== UQCC3 (Ubiquinol-cytochrome c reductase complex assembly factor 3), Canis lupus [E2RGR8] ==

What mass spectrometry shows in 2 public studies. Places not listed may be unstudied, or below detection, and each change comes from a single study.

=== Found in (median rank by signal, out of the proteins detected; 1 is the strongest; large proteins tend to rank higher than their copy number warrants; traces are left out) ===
endothelial colony-forming cells — rank 4200 of 7200 (1 study)

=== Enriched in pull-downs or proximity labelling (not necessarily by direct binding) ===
anti-GFP pull-downs from MDCK-C7 cells expressing tagged human claudins or GFP; claudin 10b pull-down vs GFP alone: 6x (n=4)
anti-GFP pull-downs from MDCK-C7 cells expressing tagged human claudins or GFP; claudin 12 pull-down vs GFP alone: 5.1x (n=4)
anti-GFP pull-downs from MDCK-C7 cells expressing tagged human claudins or GFP; claudin 5 pull-down vs GFP alone: 2.3x (n=4)